# Homo sapiens Deubiquitinase DESI2 (DESI2) [Q9BSY9]

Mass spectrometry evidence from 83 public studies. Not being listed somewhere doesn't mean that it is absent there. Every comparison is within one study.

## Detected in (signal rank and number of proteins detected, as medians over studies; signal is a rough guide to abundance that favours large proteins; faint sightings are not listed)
induced hepatocytes | rank 2500 of 5900 (1 study)
NT2-D1 cells | rank 2500 of 4800 (1 study)
induced pluripotent stem cells | rank 3800 of 7800 (8 studies, middle half 3000 to 5000)
HEK293T cells | rank 3700 of 7300 (4 studies, 3400 to 4700)
stem cell-derived cerebral organoids | rank 3300 of 5600 (1 study)
T-REx-293 cells | rank 4200 of 8900 (1 study)
MM.1S cells | rank 3800 of 6900 (2 studies, 3100 to 4400)
IMR-90 cells | rank 3900 of 7500 (1 study)
embryonic stem cells | rank 4200 of 8100 (4 studies, 3000 to 4600)
Flp-In 293 cells | rank 4200 of 7700 (1 study)
iPSC-derived neurons | rank 4300 of 8200 (2 studies, 3700 to 4900)
MIA PaCa-2 cells | rank 4100 of 7300 (2 studies, 3200 to 5100)
proximal tubular epithelial cells | rank 3900 of 6400 (1 study)
fibroblasts (Homo sapiens with human cytomegalovirus) | rank 4000 of 6600 (1 study)
DKFZ-BT40 cells | rank 3700 of 5600 (1 study)
OV231 cells | rank 4200 of 7200 (1 study)
MCF10A cells | rank 4000 of 6300 (1 study)
lymphoma cell lines | rank 4800 of 9100 (1 study)
HCT116 cells | rank 4500 of 7900 (2 studies, 3800 to 5300)
A2780 cells | rank 4500 of 7600 (2 studies, 4400 to 4500)
iPSC-derived cardiomyocytes | rank 5500 of 11000 (1 study)
OVCAR-3 cells | rank 4500 of 7300 (1 study)
U2OS cells | rank 4600 of 7700 (2 studies, 4200 to 5100)
HEK293 cells | rank 4800 of 7700 (8 studies, middle half 4200 to 5100)
Huh7 cells (Homo sapiens with SARS coronavirus) | rank 4500 of 6500 (1 study)
HAP1 cells | rank 4600 of 6700 (4 studies, 2100 to 5000)
SW480 cells | rank 5200 of 8500 (1 study)
PANC-1 cells | rank 5400 of 8600 (1 study)
WM239A cells | rank 4900 of 7200 (1 study)
LM2 cells | rank 4900 of 7100 (1 study)
SNU-C5 cells | rank 5300 of 8000 (1 study)
SNU-C5 cells (Homo sapiens with Escherichia coli) | rank 5700 of 9100 (1 study)
Huh7 cells | rank 5400 of 8100 (2 studies, 4200 to 6500)
OPM-2 cells | rank 5400 of 8100 (1 study)
foreskin fibroblasts | rank 5700 of 8800 (1 study)
NALM-6 cells | rank 5600 of 8100 (1 study)
embryoid bodies | rank 5900 of 9000 (1 study)
ARPE-19 cells | rank 5800 of 8300 (1 study)
1321N1 cells | rank 7300 of 11000 (1 study)

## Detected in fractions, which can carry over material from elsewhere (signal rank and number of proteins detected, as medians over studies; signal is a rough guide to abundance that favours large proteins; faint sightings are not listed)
SUM159PT cells, lipid droplets | rank 100 of 620 (1 study)
neuroblastoma xenograft, plasma membrane | rank 830 of 3300 (1 study)

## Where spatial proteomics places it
Golgi apparatus, including endosome and lysosome (UniProt gives cytoplasm) | MCF7 cells
endoplasmic reticulum-Golgi intermediate compartment (UniProt gives cytoplasm) | HEK293 cells

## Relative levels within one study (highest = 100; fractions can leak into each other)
HCC38 cells 100, CAL-51 cells 95, MDA-MB-157 cells 93, BT-20 cells 89, down to MCF7 cells 46
embryonic stem cells 100, embryoid bodies 57, foreskin fibroblasts 43
embryonic stem cells 100, embryoid bodies 59, foreskin fibroblasts 48
fractions of HEK293T cells: SEC61b-positive ER membrane vesicles 100, microsomes 21, whole 9

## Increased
EBV infection (2 days) vs uninfected, in primary B cells isolated from human peripheral blood and cultured: 2.1× (n=3)
EBV infection (4 days) vs uninfected, in primary B cells isolated from human peripheral blood and cultured: 1.7× (n=3)
EBV infection (7 days) vs uninfected, in primary B cells isolated from human peripheral blood and cultured: 1.8× (n=3)
MG132 vs DMSO in complete medium, in human HEK293T cells: 1.9× (n=4)
MG132 vs DMSO in cysteine-free medium, in human HEK293T cells: quantified only in MG132 cys-free (n=4)
LYSET knockout vs wild type, in lysosomes purified from human HEK293T cells: 7.2× (n=3)
ATG12 knockout vs wild type, in day-12 induced neurons derived from human H9 embryonic stem cells: 1.4× (n=3)
iPSC 201B7 vs parental dermal fibroblasts, in human induced pluripotent stem cells 201B7 vs human dermal fibroblasts HDF1388 in culture: 1.7× (n=3)
imatinib-resistant ImR vs parental K562, both drug-free, in human K562 chronic myeloid leukemia cells and their imatinib-resistant derivative ImR: 1.9× (n=4)
IGF1 supplementation vs none, day 5 of differentiation, in primary human myotubes differentiated in culture from skeletal muscle myoblasts in serum-free medium: 1.9× (n=4)

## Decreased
3D culture vs 2D adherent culture, control shGFP cells, in human A673 Ewing sarcoma cells: 1.4× (n=3)
embryoid body differentiation vs undifferentiated stem cells, in embryoid bodies differentiated from human H9 embryonic stem cells vs human H9 embryonic stem cells: 1.8× (n=3)
embryoid body differentiation vs undifferentiated stem cells, in embryoid bodies differentiated from human HS980 embryonic stem cells vs human HS980 embryonic stem cells: 1.7× (n=3)
CB039 (24 h) vs DMSO, in human HCT-116 colon cancer cells: 1.8× (n=4)
chronic heat stress 39 °C for 1 day vs 37 °C, Hsp90α knockout, in human HEK293T cells: 1.7× (n=3)
PNPLA3-I148M vs wild-type PNPLA3, in human Hep3B hepatoma cells with endogenous PNPLA3 (HiBiT-tagged): 1.5× (n=8)
diclofenac vs DMSO vehicle, in human HepG2 hepatoma cells: 2.9× (n=3)
Ngn2-induced neurons (18 days) vs hiPSCs, in human hiPSC-derived Ngn2-induced neurons vs human hiPSCs: 11× (n=2)
day 4 vs day 0 of neuronal differentiation, in H9 human embryonic stem cells differentiating into induced neurons by NGN2 induction: 1.7× (n=2)
day 6 vs day 0 of neuronal differentiation, in H9 human embryonic stem cells differentiating into induced neurons by NGN2 induction: 2× (n=2)
day 8 vs day 0 of neuronal differentiation, in H9 human embryonic stem cells differentiating into induced neurons by NGN2 induction: 1.3× (n=2)
day 10 vs day 0 of neuronal differentiation, in H9 human embryonic stem cells differentiating into induced neurons by NGN2 induction: 1.6× (n=2)
day 12 vs day 0 of neuronal differentiation, in H9 human embryonic stem cells differentiating into induced neurons by NGN2 induction: 2× (n=2)
day 7 of neuronal induction vs undifferentiated iPSCs, in human iPSC-derived cells carrying doxycycline-inducible NGN2, cultured feeder-free: 4.2× (n=3)
day 14 of neuronal induction vs undifferentiated iPSCs, in human iPSC-derived cells carrying doxycycline-inducible NGN2, cultured feeder-free: 4.7× (n=3)
iPSC-derived endothelial cells (day 21) vs undifferentiated iPSCs, in human iPSC-derived endothelial cells vs human induced pluripotent stem cells: 3.4× (n=3)
day 17 of differentiation vs day 0, in human induced pluripotent stem cells differentiated into keratinocytes in culture: 2.6× (n=5)
day 10 of neuronal differentiation vs undifferentiated iPSCs, in human KOLF2.1J iPSCs differentiated into neurons in culture: quantified only in day 0 (n=5)
day 14 of neuronal differentiation vs undifferentiated iPSCs, in human KOLF2.1J iPSCs differentiated into neurons in culture: quantified only in day 0 (n=5)
day 21 of neuronal differentiation vs undifferentiated iPSCs, in human KOLF2.1J iPSCs differentiated into neurons in culture: quantified only in day 0 (n=5)
day 28 of neuronal differentiation vs undifferentiated iPSCs, in human KOLF2.1J iPSCs differentiated into neurons in culture: quantified only in day 0 (n=5)
day 4 of differentiation vs day 0 iPSCs, in human Ff-I01 iPSCs differentiated into hepatocyte-like cells in 2D culture: 1.6× (n=2)
day 13 of differentiation vs day 0 iPSCs, in human Ff-I01 iPSCs differentiated into hepatocyte-like cells in 2D culture: 1.4× (n=3)
tamoxifen-resistant (TAMR) vs parental, both serum-starved and unstimulated, in human MCF7 breast cancer cells: 3× (n=3)
tamoxifen-resistant (TAMR) cells with 4-hydroxytamoxifen vs parental cells in normal medium, in human MCF7 breast cancer cells: 1.9× (n=3)
IFN-γ (48 h) vs no IFN-γ, both with PTP4A1 siRNA, in human NCI-H1944 lung adenocarcinoma cells: 1.4× (n=3)
RMC-7977 (24 h) vs DMSO, in human PANC-1 pancreatic cancer cells: 1.5× (n=3)
RMC-7977 (168 h) vs DMSO, in human PANC-1 pancreatic cancer cells: 1.6× (n=3)
MPP8 knockout vs non-targeting control, in human SK-N-BE2 neuroblastoma cells expressing Cas9: quantified only in NTC control (n=3)

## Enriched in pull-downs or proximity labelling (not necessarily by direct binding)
with hydroxylamine vs without hydroxylamine, in acyl-biotin exchange pull-downs from human HEK293T cells: quantified only in with hydroxylamine (n=2)

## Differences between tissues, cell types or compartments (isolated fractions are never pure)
foreskin fibroblasts vs H9 embryonic stem cells, in Homo sapiens: 2.3× lower (n=3)
foreskin fibroblasts vs HS980 embryonic stem cells, in Homo sapiens: 2.1× lower (n=3)